# Calcium binding protein 39 (CAB39) in Equus caballus

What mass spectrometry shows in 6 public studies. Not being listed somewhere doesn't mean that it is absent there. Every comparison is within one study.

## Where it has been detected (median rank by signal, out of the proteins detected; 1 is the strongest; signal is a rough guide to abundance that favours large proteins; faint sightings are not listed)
- myofibroblasts — #1300 of 3200 (1 study)
- right atrium — #1800 of 4800 (1 study)
- endometrium — #1300 of 2000 (1 study)
- left ventricle — #2100 of 4500 (1 study)
- right ventricle — #2300 of 4600 (1 study)
- left atrium — #2100 of 3800 (2 studies, 2000 to 2300)
- articular cartilage — #2000 of 3000 (1 study)
- common digital extensor tendon — #2700 of 3800 (1 study)
- superficial digital flexor tendon — #3100 of 4600 (1 study)